PF3D7_0104800 Novel putative transporter 1, putative in Plasmodium falciparum

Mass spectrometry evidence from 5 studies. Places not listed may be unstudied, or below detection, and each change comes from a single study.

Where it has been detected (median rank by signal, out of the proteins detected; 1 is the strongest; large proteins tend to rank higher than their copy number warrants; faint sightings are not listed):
• gametocytes — no. 740 of 4300 (1 study)
• asexual blood stage (Plasmodium falciparum with Homo sapiens) — no. 1600 of 5900 (1 study)
• cultured cells — no. 1600 of 3800 (2 studies, 1200 to 2000)
• cultured cells (Plasmodium falciparum with Homo sapiens) — no. 1500 of 2500 (1 study)

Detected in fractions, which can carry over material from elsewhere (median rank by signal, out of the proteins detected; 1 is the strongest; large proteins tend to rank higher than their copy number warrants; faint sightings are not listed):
• gametocytes, 25-35% sucrose fraction — no. 420 of 1600 (1 study)

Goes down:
• DPL deletion vs wild type, day 9 [Plasmodium falciparum IGP2 gametocytes in cultured human red blood cells]: 1.9-fold (n=4)
• DPL deletion vs wild type, day 12 [Plasmodium falciparum IGP2 gametocytes in cultured human red blood cells]: 1.5-fold (n=4)